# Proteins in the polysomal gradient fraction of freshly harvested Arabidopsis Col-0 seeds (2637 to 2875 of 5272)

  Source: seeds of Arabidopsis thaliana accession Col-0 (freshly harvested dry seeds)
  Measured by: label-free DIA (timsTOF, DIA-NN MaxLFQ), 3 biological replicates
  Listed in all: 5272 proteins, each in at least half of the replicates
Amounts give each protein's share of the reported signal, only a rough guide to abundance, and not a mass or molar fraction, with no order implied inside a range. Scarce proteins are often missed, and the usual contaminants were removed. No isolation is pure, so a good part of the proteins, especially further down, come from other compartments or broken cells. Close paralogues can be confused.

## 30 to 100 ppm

| Gene | Protein |
| --- | --- |
| AAE7 | Acetate/butyrate--CoA ligase AAE7, peroxisomal |
| ABCC1 | ABC transporter C family member 1 |
| ABCI8 | Iron-sulfur cluster assembly SufBD family protein ABCI8, chloroplastic |
| ACA2 | Calcium-transporting ATPase 2, plasma membrane-type |
| ACX1.2 | Putative peroxisomal acyl-coenzyme A oxidase 1.2 |
| ADT3 | Arogenate dehydratase 3, chloroplastic |
| AHL14 | AT-hook motif nuclear-localized protein 14 |
| ALA2 | Phospholipid-transporting ATPase 2 |
| ALG9 | Alpha-1,2-mannosyltransferase ALG9 |
| At1g04420 | NAD(P)-linked oxidoreductase superfamily protein |
| At1g11930 | Pyridoxal phosphate homeostasis protein |
| At1g33680 | KH domain-containing protein |
| At1g73180 | Eukaryotic translation initiation factor 2A |
| At1g76590 | At1g76590 |
| At1g77260 | Probable methyltransferase PMT10 |
| At1g78800 | Alpha-1,3/1,6-mannosyltransferase ALG2 |
| At2g04690 | Pyridoxamine 5'-phosphate oxidase family protein |
| At2g17340 | Damage-control phosphatase At2g17340 |
| At2g25890 | Oleosin |
| At2g25970 | F17H15.1/F17H15.1 |
| At2g37050 | Leucine-rich repeat protein kinase family protein |
| At2g45990 | AT2G45990 protein |
| At3g04560 | F7O18.3 protein |
| At3g52570 | AT3g52570/F22O6_50 |
| At4g13180 | AT4g13180/F17N18_70 |
| At4g24330 | At4g24330 |
| At4g25900 | glucose-6-phosphate 1-epimerase |
| At4g27680 | 26S proteasome regulatory particle chain RPT6-like protein |
| At4g35360 | At4g35360/F23E12_80 |
| At5g11960 | Probable magnesium transporter NIPA9 |
| At5g12190 | Splicing factor 3B subunit 6-like protein |
| At5g15640 | Mitochondrial substrate carrier family protein |
| At5g22020 | At5g22020 |
| At5g24490 | 30S ribosomal protein |
| At5g48970 | Mitochondrial thiamine diphosphate carrier 2 |
| At5g63260 | Zinc finger CCCH domain-containing protein 67 |
| At5g64430 | At5g64430 |
| ATHA2-1 | F17A17.37 protein |
| ATSEC20 | At3g24315 |
| BCHC2 | BEACH domain-containing protein C2 |
| BET12 | Bet1-like SNARE 1-2 |
| BLP1 | Is a member of the PF|00364 Biotin-requiring enzymes family |
| BRN1 | RNA-binding protein BRN1 |
| BSK1 | Serine/threonine-protein kinase BSK1 |
| CBSCBSPB3 | CBS domain-containing protein CBSCBSPB3 |
| CCH | Copper transport protein CCH |
| CGLD11 | Expressed protein |
| CRWN4 | Protein CROWDED NUCLEI 4 |
| CYP71B28 | Cytochrome P450 71B28 |
| CYP89A5 | Cytochrome P450, family 89, subfamily A, polypeptide 5 |
| D2HGDH | D-2-hydroxyglutarate dehydrogenase, mitochondrial |
| DIT2-2 | Dicarboxylate transporter 2.2, chloroplastic |
| DJA5 | AT4g39960/T5J17_130 |
| DL4565C | AT4g17070/dl4565c |
| DRP3A | Dynamin-related protein 3A |
| dVPE | Vacuolar-processing enzyme delta-isozyme |
| ECT2 | YTH domain-containing protein ECT2 |
| EGY2 | Probable zinc metalloprotease EGY2, chloroplastic |
| EMB2761 | Threonine--tRNA ligase, chloroplastic/mitochondrial 2 |
| ERDJ2B | DnaJ protein ERDJ2B |
| EXO84B | Exocyst complex component EXO84B |
| FAE1 | 3-ketoacyl-CoA synthase 18 |
| FTSHI2 | Probable inactive ATP-dependent zinc metalloprotease FTSHI 2, chloroplastic |
| GAMMA-ADR | AP-1 complex subunit gamma-1 |
| GBPL2 | Guanylate-binding family protein |
| GBPL3 | Guanylate-binding family protein |
| GN | ARF guanine-nucleotide exchange factor GNOM |
| GWD3 | Phosphoglucan, water dikinase, chloroplastic |
| GYRBM/GYRBC | DNA gyrase subunit B, mitochondrial |
| HIPP05 | Heavy metal-associated isoprenylated plant protein 5 |
| HSP90-6 | Heat shock protein 90-6, mitochondrial |
| IAR4 | Pyruvate dehydrogenase E1 component subunit alpha-2, mitochondrial |
| IQD30 | Protein IQ-DOMAIN 30 |
| LHCB4.1 | Chlorophyll a-b binding protein CP29.1, chloroplastic |
| LTPG21 | Non-specific lipid transfer protein GPI-anchored 21 |
| MED16 | Mediator of RNA polymerase II transcription subunit 16 |
| MES4 | Methylesterase 4 |
| MES8 | Methylesterase 8 |
| MS3 | 5-methyltetrahydropteroyltriglutamate--homocysteine methyltransferase 3, chloroplastic |
| MTI20.11 | At5g57860 |
| NDC1 | Alternative NAD(P)H-ubiquinone oxidoreductase C1, chloroplastic/mitochondrial |
| NMD3 | 60S ribosomal export protein NMD3 |
| NTL9 | Protein NTM1-like 9 |
| NUP50B | Nuclear pore complex protein NUP50B |
| NUP96 | Nuclear pore complex protein NUP96 |
| OS9 | Protein OS-9 homolog |
| PAH2 | Phosphatidate phosphatase PAH2 |
| PDE334 | AT4g32260/F10M6_100 |
| PDP3 | PWWP domain-containing protein 3 |
| PER43 | Peroxidase 43 |
| PEX5 | Peroxisome biogenesis protein 5 |
| PNC1 | Peroxisomal adenine nucleotide carrier 1 |
| PSBQ1 | Oxygen-evolving enhancer protein 3-1, chloroplastic |
| QRT3 | Polygalacturonase QRT3 |
| RBX1A | RING-box protein 1a |
| RGLG2 | E3 ubiquitin-protein ligase RGLG2 |
| RPL13AC | Large ribosomal subunit protein uL13x |
| RPL18AD | Large ribosomal subunit protein eL20w |
| rpoA | DNA-directed RNA polymerase subunit alpha |
| RTNLB8 | Reticulon-like protein B8 |
| SEC23A | Protein transport protein SEC23 A |
| SPS3 | Probable sucrose-phosphate synthase 3 |
| SRP-54A/SRP-54C | Signal recognition particle subunit SRP54 1 |
| T1B9.16 | GPI transamidase component PIG-S-like protein |
| TIC100 | Protein TIC 100 |
| TOM3 | Tobamovirus multiplication protein 3 |
| TPR1/TPL | Topless-related protein 1 |
| TPS6 | Alpha,alpha-trehalose-phosphate synthase [UDP-forming] 6 |
| TRAPPC13 | At2g47960/T9J23.10 |
| TRAPPC2 | SNARE-like superfamily protein |
| TRS120 | Trafficking protein particle complex II-specific subunit 120 homolog |
| TSA1 | Tryptophan synthase alpha chain, chloroplastic |
| TT9 | Protein TRANSPARENT TESTA 9 |
| UGT74F1/UGT74F2 | Flavonol 7-O-beta-glucosyltransferase UGT74F1 |
| VLN4 | Villin-4 |
| VPS35C | Vacuolar protein sorting-associated protein 35C |
| VPS53 | Vacuolar protein sorting-associated protein 53 A |

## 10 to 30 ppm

| Gene | Protein name |
| --- | --- |
| AAE11/AAE20 | Butyrate--CoA ligase AAE11, peroxisomal |
| ABCA2 | ABC transporter A family member 2 |
| ALA8 | Probable phospholipid-transporting ATPase 8 |
| AMSH1 | AMSH-like ubiquitin thioesterase 1 |
| AP17 | AP-2 complex subunit sigma |
| APUM4 | Pumilio homolog 4 |
| AR401 | Protein-lysine N-methyltransferase At1g66680 |
| At1g15060 | Alpha/beta hydrolase family protein |
| At1g21370 | Transmembrane protein |
| At1g26460 | Pentatricopeptide repeat-containing protein At1g26460, mitochondrial |
| At1g44835 | YbaK/aminoacyl-tRNA synthetase-associated domain-containing protein |
| At1g54220 | Dihydrolipoyllysine-residue acetyltransferase component 3 of pyruvate dehydrogenase complex, mitochondrial |
| At1g71840 | Transducin family protein / WD-40 repeat family protein |
| At1g73920 | Alpha/beta-Hydrolases superfamily protein |
| At1g76140 | Prolyl endopeptidase |
| At1g77480 | Aspartic proteinase Asp1 |
| At2g16660 | At2g16660/T24I21.7 |
| At2g26730 | Probable inactive receptor kinase At2g26730 |
| At2g32450 | Uncharacterized TPR repeat-containing protein At2g32450 |
| At2g40280 | Probable methyltransferase PMT23 |
| At2g42710 | Large ribosomal subunit protein uL1c |
| At2g43580 | Endochitinase At2g43580 |
| At2g45300 | 3-phosphoshikimate 1-carboxyvinyltransferase, chloroplastic |
| At3g01590 | glucose-6-phosphate 1-epimerase |
| At3g05500 | REF/SRPP-like protein At3g05500 |
| At3g06530 | Uncharacterized protein At3g06530 |
| At3g13860 | Chaperonin CPN60-like 2, mitochondrial |
| At3g17430 | Probable sugar phosphate/phosphate translocator At3g17430 |
| At3g19120 | AT3g19120/MVI11_3 |
| At3g24180 | Non-lysosomal glucosylceramidase |
| At3g28670 | Oxidoreductase, zinc-binding dehydrogenase family protein |
| At3g45090/At5g60760 | P-loop NTPase domain-containing protein LPA1 homolog 2 |
| At3g58600 | Adaptin ear-binding coat-associated protein 1 NECAP-1 |
| At4g04320 | Malonyl-CoA decarboxylase family protein |
| At4g10360 | AT4G10360 protein |
| At4g11410 | NAD(P)-binding Rossmann-fold superfamily protein |
| At4g12230 | Maspardin |
| At4g18030 | Probable methyltransferase PMT14 |
| At4g18810 | NAD(P)-binding Rossmann-fold superfamily protein |
| At4g30220 | Probable small nuclear ribonucleoprotein F |
| At5g06120 | ARM repeat superfamily protein |
| At5g11700 | Ephrin type-B receptor |
| At5g14170 | SWI/SNF complex component SNF12 homolog |
| At5g18760 | At5g18760 |
| At5g48790 | AT5g48790/K24G6_12 |
| ATEH2 | Calcium-binding EF hand family protein |
| BCB | Blue copper protein |
| BETAC-AD/BETAB-AD | Beta-adaptin-like protein C |
| BPM4 | BTB/POZ and MATH domain-containing protein 4 |
| CCX3 | Cation/calcium exchanger 3 |
| CDI | Protein CDI |
| CHR17/CHR11 | ISWI chromatin-remodeling complex ATPase CHR17 |
| CSP41A | Chloroplast stem-loop binding protein of 41 kDa a, chloroplastic |
| DCAF1 | DDB1- and CUL4-associated factor homolog 1 |
| DDI1 | Protein DNA-DAMAGE INDUCIBLE 1 |
| DECOY | Large ribosomal subunit protein mL46 |
| DEGP5 | Protease Do-like 5, chloroplastic |
| DEGP8 | Protease Do-like 8, chloroplastic |
| DEK2 | DEK domain-containing chromatin-associated protein 2 |
| DGS1 | Protein DGS1, mitochondrial |
| DHAR3 | Glutathione S-transferase DHAR3, chloroplastic |
| DMP2 | Protein DMP2 |
| DTX27 | Protein DETOXIFICATION 27 |
| EMB2004 | RNI-like superfamily protein |
| F22G10.1 | K+-H+ exchange-like protein |
| FAO4A | Long-chain-alcohol oxidase FAO4A |
| FHY3 | Protein FAR-RED ELONGATED HYPOCOTYL 3 |
| FKBP15-2 | Peptidyl-prolyl cis-trans isomerase FKBP15-2 |
| FTSZ2-1 | Cell division protein FtsZ homolog 2-1, chloroplastic |
| GLY3 | Persulfide dioxygenase ETHE1 homolog, mitochondrial |
| HCF164 | Thioredoxin-like protein HCF164, chloroplastic |
| HSP70-1 | Heat shock 70 kDa protein 1 |
| IQD2 | Protein IQ-DOMAIN 2 |
| IQD28 | Protein IQ-DOMAIN 28 |
| ISTL2 | At1g25420/F2J7_16 |
| LYK5 | Protein LYK5 |
| MBL20.10 | LETM1-like protein |
| MCD7.8 | Pyruvate kinase |
| MDH9.17 | BRISC and BRCA1-A complex member 2 |
| MIND1 | Septum site-determining protein minD homolog, chloroplastic |
| NIC2 | Nicotinamidase 2 |
| NIFU4 | NifU-like protein 4, mitochondrial |
| NPF4.1 | Protein NRT1/ PTR FAMILY 4.1 |
| NRPC2 | DNA-directed RNA polymerase III subunit 2 |
| NUA | Nuclear-pore anchor |
| NUCL1 | Nucleolin 1 |
| NUDT15 | Nudix hydrolase 15, mitochondrial |
| OASC | Cysteine synthase, mitochondrial |
| OEP40 | Uncharacterized protein At3g57990 |
| OFUT15 | O-fucosyltransferase 15 |
| OVA6 | Proline--tRNA ligase, chloroplastic/mitochondrial |
| PAPP5 | Serine/threonine-protein phosphatase 5 |
| PAT1H2 | Protein PAT1 homolog 2 |
| PCBER1 | Phenylcoumaran benzylic ether reductase 1 |
| PDIL2-2 | Protein disulfide-isomerase like 2-2 |
| PDX2 | Probable pyridoxal 5'-phosphate synthase subunit PDX2 |
| PER13 | Peroxidase 13 |
| PER22 | Peroxidase 22 |
| PEX11D | Peroxisomal membrane protein 11D |
| PFK3/PFK7 | ATP-dependent 6-phosphofructokinase 3 |
| PK3 | non-specific serine/threonine protein kinase |
| PSS1 | CDP-diacylglycerol--serine O-phosphatidyltransferase 1 |
| PUX4 | Plant UBX domain-containing protein 4 |
| QQT2 | GPN-loop GTPase QQT2 |
| RBG2 | Glycine-rich RNA-binding protein 2, mitochondrial |
| RGLG1 | E3 ubiquitin-protein ligase RGLG1 |
| RH38 | DEAD-box ATP-dependent RNA helicase 38 |
| rpl22 | Large ribosomal subunit protein uL22c |
| RPL3B | Large ribosomal subunit protein uL3m |
| RPS7 | Small ribosomal subunit protein uS7m |
| RTE1 | Protein REVERSION-TO-ETHYLENE SENSITIVITY1 |
| SDRA | Short-chain dehydrogenase/reductase SDRA |
| SMC3 | Structural maintenance of chromosomes protein 3 |
| SSL8 | Protein STRICTOSIDINE SYNTHASE-LIKE 8 |
| SWA2 | Protein SLOW WALKER 2 |
| T7I23.21 | At1g02260 |
| TBL13 | Protein trichome birefringence-like 13 |
| TIM23-2 | Mitochondrial import inner membrane translocase subunit TIM23-2 |
| TMN5 | Transmembrane 9 superfamily member 5 |
| TOZ | Protein TORMOZ EMBRYO DEFECTIVE |
| WLIM1 | LIM domain-containing protein WLIM1 |
| ycf2-A | Protein Ycf2 |